Title: ompA – Outer membrane protein A in Bordetella pertussis [Q7VZG6]

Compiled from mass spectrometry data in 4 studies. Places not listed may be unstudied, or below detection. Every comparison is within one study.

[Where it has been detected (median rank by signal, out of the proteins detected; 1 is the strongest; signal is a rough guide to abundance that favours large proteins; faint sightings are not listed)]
- cultured cells | #13 of 1500 (4 studies, 9 to 820)

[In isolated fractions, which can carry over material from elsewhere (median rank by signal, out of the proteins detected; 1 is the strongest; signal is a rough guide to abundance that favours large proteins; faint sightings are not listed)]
- cultured cells, culture medium | #94 of 710 (1 study)

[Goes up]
- TCA-precipitated culture supernatant of Bordetella pertussis Tohama I grown in Stainer-Scholte medium | JN1 rplN 5'-UTR mutant vs wild type | 1.8x (n=3)

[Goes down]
- Bordetella pertussis Tohama I cultured in Steiner-Scholte medium | iron-depleted vs iron-replete medium, hfq mutant | 1.6x (n=4)